# Arabidopsis thaliana ARR9 (Two-component response regulator ARR9)

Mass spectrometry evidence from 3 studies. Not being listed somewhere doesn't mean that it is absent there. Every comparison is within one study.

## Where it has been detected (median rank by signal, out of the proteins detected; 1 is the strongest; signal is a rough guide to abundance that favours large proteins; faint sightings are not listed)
  whole plant [rank 5800 of 10000 (1 study)]

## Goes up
  whole seedlings of Arabidopsis thaliana Col-0 grown 3 days in the dark | 96 h white light vs 0 h (etiolated) | 12-fold (n=3)

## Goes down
  Arabidopsis thaliana plants | carbon starvation vs control with carbon, in atg5 knockout | quantified only in atg5 control (n=4)